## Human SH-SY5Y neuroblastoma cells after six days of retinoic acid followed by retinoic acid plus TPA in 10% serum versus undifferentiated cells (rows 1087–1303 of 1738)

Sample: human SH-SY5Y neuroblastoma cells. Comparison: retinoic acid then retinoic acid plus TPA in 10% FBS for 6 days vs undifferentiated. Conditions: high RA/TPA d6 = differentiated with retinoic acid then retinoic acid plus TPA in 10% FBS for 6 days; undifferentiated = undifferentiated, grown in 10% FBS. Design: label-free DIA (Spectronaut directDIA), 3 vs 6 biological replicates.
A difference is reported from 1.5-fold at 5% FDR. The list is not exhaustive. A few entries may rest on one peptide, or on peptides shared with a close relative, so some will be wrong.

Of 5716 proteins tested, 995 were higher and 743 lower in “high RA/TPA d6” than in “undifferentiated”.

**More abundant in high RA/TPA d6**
MRM1: 2.1x, 3/3 agree; NSMCE3: 2.1x, 3/3 agree; KIF14: 2.1x, 3/3 agree; CYFIP2: 2.1x, 3/3 agree; TUBAL3: 2.1x, 3/3 agree; ERO1A: 2.1x, 3/3 agree; SYT11: 2.1x, 3/3 agree; PCCA: 2.1x, 3/3 agree; PCCB: 2.1x, 3/3 agree; POR: 2.1x, 3/3 agree; SIN3A: 2.1x, 3/3 agree; ANKMY2: 2.1x, 3/3 agree; ALDH5A1: 2.1x, 3/3 agree.
THSD7A: 2.1x, 3/3 agree; THOC2: 2.1x, 3/3 agree; PPIC: 2.1x, 3/3 agree; CORO7-PAM16: 2.1x, 3/3 agree; GLIPR2: 2.1x, 3/3 agree; TRPT1: 2.1x, 3/3 agree; APMAP: 2.1x, 3/3 agree; ATE1: 2.1x, 3/3 agree; FAM3C: 2.1x, 3/3 agree; DECR2: 2.1x, 3/3 agree; PHYH: 2.1x, 3/3 agree; PDIA3: 2.1x, 3/3 agree; OCIAD2: 2.1x, 3/3 agree.
TTC8: 2.1x, 3/3 agree; FKBP1B: 2.1x, 3/3 agree; MANF: 2.1x, 3/3 agree; CDK9: 2.1x, 3/3 agree; DACH1: 2.1x, 3/3 agree; GOLGA3: 2.1x, 2/2 agree; GLB1: 2.1x, 3/3 agree; HADHB: 2.1x, 3/3 agree; FAM234B: 2.1x, 3/3 agree; EPAS1: 2.1x, 3/3 agree; SIPA1: 2.1x, 3/3 agree; PGRMC2: 2.1x, 3/3 agree; ETHE1: 2.1x, 3/3 agree.
CALR: 2x, 3/3 agree; MLEC: 2x, 3/3 agree; CDH2: 2x, 3/3 agree; CTSA: 2x, 3/3 agree; PODXL2: 2x, 3/3 agree; DMAC2: 2x, 3/3 agree; PRKD2: 2x, 3/3 agree; SLC39A6: 2x, 3/3 agree; SCCPDH: 2x, 3/3 agree; NRAS: 2x, 3/3 agree; PCYOX1: 2x, 3/3 agree; RPN2: 2x, 3/3 agree; MTFMT: 2x, 3/3 agree.
FLOT2: 2x, 3/3 agree; DPP7: 2x, 3/3 agree; RPP14: 2x, 3/3 agree; HERC2: 2x, 3/3 agree; EMC1: 2x, 3/3 agree; PPP2R5B: 2x, 3/3 agree; CNPY4: 2x, 3/3 agree; VPS37C: 2x, 3/3 agree; CLIP2: 2x, 3/3 agree; SCRN2: 2x, 3/3 agree; CRABP1: 2x, 3/3 agree; APOOL: 2x, 3/3 agree; GNA12: 2x, 3/3 agree.
FUCA2: 2x, 3/3 agree; TOP2B: 2x, 3/3 agree; ASMTL: 2x, 3/3 agree; ESYT1: 2x, 3/3 agree; ROMO1: 2x, 3/3 agree; TMX3: 2x, 3/3 agree; SUMF1: 2x, 3/3 agree; FMNL2: 2x, 3/3 agree; ROCK1: 2x, 3/3 agree; MPI: 2x, 3/3 agree; VAPA: 2x, 3/3 agree; HOMER3: 2x, 3/3 agree; WDR44: 2x, 3/3 agree.
MAP6: 2x, 3/3 agree; LRP1: 2x, 3/3 agree; RAB22A: 2x, 3/3 agree; OGDH: 2x, 3/3 agree; MAP1LC3A: 2x, 3/3 agree; COX6C: 1.9x, 3/3 agree; MAN2C1: 1.9x, 3/3 agree; PPOX: 1.9x, 3/3 agree; CHID1: 1.9x, 3/3 agree; AP1G2: 1.9x, 3/3 agree; ECI1: 1.9x, 3/3 agree; GNB2: 1.9x, 3/3 agree; PRCP: 1.9x, 3/3 agree.
CBR4: 1.9x, 3/3 agree; P4HA1: 1.9x, 3/3 agree; ATP5MK: 1.9x, 3/3 agree; FERMT2: 1.9x, 3/3 agree; MTCL3: 1.9x, 3/3 agree; GAA: 1.9x, 3/3 agree; SYNJ1: 1.9x, 3/3 agree; LEMD2: 1.9x, 3/3 agree; P4HB: 1.9x, 3/3 agree; CPT2: 1.9x, 3/3 agree; ETFDH: 1.9x, 3/3 agree; MAB21L1: 1.9x, 3/3 agree; HADHA: 1.9x, 3/3 agree.
KTN1: 1.9x, 3/3 agree; STXBP3: 1.9x, 3/3 agree; RAB8B: 1.9x, 3/3 agree; AMDHD2: 1.9x, 3/3 agree; FAM177A1: 1.9x, 3/3 agree.

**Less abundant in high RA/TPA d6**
RNASEH2A: 1.7x, 3/3 agree; DNTTIP2: 1.7x, 3/3 agree; PRDX1: 1.7x, 3/3 agree; RPL27A: 1.7x, 3/3 agree; RPA3: 1.7x, 3/3 agree; SYAP1: 1.7x, 3/3 agree; THUMPD3: 1.7x, 3/3 agree; TDP2: 1.7x, 3/3 agree; RNPC3: 1.7x, 3/3 agree; TPGS1: 1.7x, 3/3 agree; TTLL12: 1.7x, 3/3 agree; NTMT1: 1.7x, 3/3 agree; PRMT6: 1.7x, 3/3 agree; SAAL1: 1.7x, 3/3 agree; RPL24: 1.7x, 3/3 agree; LUC7L: 1.7x, 3/3 agree; PMS2: 1.7x, 3/3 agree; HSPA14: 1.7x, 3/3 agree; RBBP9: 1.7x, 3/3 agree; EIF4E: 1.7x, 3/3 agree; RPL32: 1.7x, 3/3 agree.
BRIX1: 1.7x, 3/3 agree; TRA2A: 1.7x, 3/3 agree; SYNM: 1.7x, 3/3 agree; SLC4A1AP: 1.7x, 3/3 agree; EEF2: 1.7x, 3/3 agree; PARG: 1.7x, 3/3 agree; NKIRAS2: 1.7x, 3/3 agree; CIAPIN1: 1.7x, 3/3 agree; CCDC50: 1.7x, 3/3 agree; RNASEH2C: 1.7x, 3/3 agree; USP4: 1.7x, 3/3 agree; FAM114A2: 1.7x, 3/3 agree; TMEM104: 1.7x, 3/3 agree; TSPYL5: 1.7x, 3/3 agree; CDK2AP1: 1.7x, 3/3 agree; AHCY: 1.7x, 3/3 agree; UBE2A: 1.7x, 3/3 agree; JPT1: 1.7x, 3/3 agree; NASP: 1.7x, 3/3 agree; CBX2: 1.7x, 3/3 agree; EXTL2: 1.7x, 3/3 agree.
AHSA1: 1.7x, 3/3 agree; ASDURF: 1.7x, 3/3 agree; ANP32E: 1.7x, 3/3 agree; RACGAP1: 1.6x, 3/3 agree; POLR3K: 1.6x, 3/3 agree; MSH2: 1.6x, 3/3 agree; RNF113A: 1.6x, 3/3 agree; IRF2BP2: 1.6x, 3/3 agree; BZW2: 1.6x, 3/3 agree; NAA10: 1.6x, 3/3 agree; PPA1: 1.6x, 3/3 agree; ZC3HAV1L: 1.6x, 3/3 agree; FNTA: 1.6x, 3/3 agree; EIF3B: 1.6x, 3/3 agree; SUMO1: 1.6x, 3/3 agree; TSR1: 1.6x, 3/3 agree; GAR1: 1.6x, 3/3 agree; SETMAR: 1.6x, 3/3 agree; UBP1: 1.6x, 3/3 agree; MCM5: 1.6x, 3/3 agree; TMSB4X: 1.6x, 3/3 agree.
RPIA: 1.6x, 3/3 agree; TLE1: 1.6x, 3/3 agree; OTUD7B: 1.6x, 3/3 agree; SRP9: 1.6x, 3/3 agree; DDX56: 1.6x, 3/3 agree; ITCH: 1.6x, 3/3 agree; RPLP2: 1.6x, 3/3 agree; WASF1: 1.6x, 3/3 agree; HAUS7: 1.6x, 3/3 agree; EIF3E: 1.6x, 3/3 agree; TMEM209: 1.6x, 3/3 agree; XPOT: 1.6x, 3/3 agree; PAPOLA: 1.6x, 3/3 agree; POLD3: 1.6x, 3/3 agree; RPA1: 1.6x, 3/3 agree; ENAH: 1.6x, 3/3 agree; ZCCHC3: 1.6x, 3/3 agree; CPD: 1.6x, 3/3 agree; SYPL1: 1.6x, 3/3 agree; RPS26: 1.6x, 3/3 agree; PAXIP1: 1.6x, 3/3 agree.
PDCL3: 1.6x, 3/3 agree; TBC1D4: 1.6x, 3/3 agree; TIMM13: 1.6x, 3/3 agree; ANAPC16: 1.6x, 3/3 agree; UTP14A: 1.6x, 3/3 agree; NSA2: 1.6x, 3/3 agree; GSPT1: 1.6x, 3/3 agree; FOXK1: 1.6x, 3/3 agree; CBX5: 1.6x, 3/3 agree; RACK1: 1.6x, 3/3 agree; UCHL3: 1.6x, 3/3 agree; AARSD1: 1.6x, 3/3 agree; BOLA2: 1.6x, 3/3 agree; EDF1: 1.6x, 3/3 agree; LIMD2: 1.6x, 3/3 agree; BOP1: 1.6x, 3/3 agree; PTGES3: 1.6x, 3/3 agree; KNTC1: 1.6x, 3/3 agree; TRIO: 1.6x, 3/3 agree; PHGDH: 1.6x, 3/3 agree; FNTB: 1.6x, 3/3 agree.
AGPS: 1.6x, 3/3 agree; CENPH: 1.6x, 3/3 agree; NME7: 1.6x, 3/3 agree.